**PC O-42:1**

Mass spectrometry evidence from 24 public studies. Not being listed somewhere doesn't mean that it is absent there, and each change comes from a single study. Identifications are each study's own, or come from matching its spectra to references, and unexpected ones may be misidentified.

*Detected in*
blood serum (Homo sapiens) | 4 studies
liver (Mus musculus) | 3 studies
skeletal muscle (Mus musculus) | 2 studies
blood plasma (Mus musculus) | 2 studies
blood serum (Rattus norvegicus) | 2 studies
blood serum (Bos taurus) | 1 study
HEK293 cells (Homo sapiens) | 1 study
urine (Homo sapiens) | 1 study
melanoma xenograft tumor (Homo sapiens with Mus musculus) | 1 study
induced pluripotent stem cells (Homo sapiens) | 1 study
pluripotent stem cells (Homo sapiens) | 1 study
definitive endoderm (Homo sapiens) | 1 study
anterior foregut endoderm (Homo sapiens) | 1 study
lung progenitor cells (Homo sapiens) | 1 study
blood plasma (Homo sapiens) | 1 study
feces (Homo sapiens) | 1 study
MIA PaCa-2 cells (Homo sapiens) | 1 study
frontal cortex (Homo sapiens) | 1 study
blood (Homo sapiens) | 1 study
adrenal gland (Mus musculus) | 1 study
small intestine (Mus musculus) | 1 study
blood serum (Mus musculus) | 1 study
cerebral cortex (Mus musculus) | 1 study
blood serum (Oncorhynchus mykiss) | 1 study
blood plasma (Rattus norvegicus) | 1 study

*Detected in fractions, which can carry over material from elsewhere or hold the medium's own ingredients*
endometrial mesenchymal stem cells, culture medium (Homo sapiens) | 1 study

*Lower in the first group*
plasma of mice bearing WM3000 human melanoma xenografts | long-chain triglyceride ketogenic diet vs control diet | 1.7x (n=12)